== LOC_Os03g14590, 39 kDa EF-Hand containing protein, putative, expressed in Oryza sativa ==

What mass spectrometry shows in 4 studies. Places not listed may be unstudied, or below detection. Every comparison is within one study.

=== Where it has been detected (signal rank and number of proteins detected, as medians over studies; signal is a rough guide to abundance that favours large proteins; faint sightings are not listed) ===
- leaf (Oryza sativa with Magnaporthe oryzae)  #1200 of 2300 (1 study)
- seed  #2400 of 6000 (1 study)
- shoot  #2500 of 4300 (1 study)
- shoot (Oryza sativa with Rhizoctonia solani)  #2600 of 4300 (1 study)
- leaf  #3700 of 6200 (3 studies, 530 to 4000)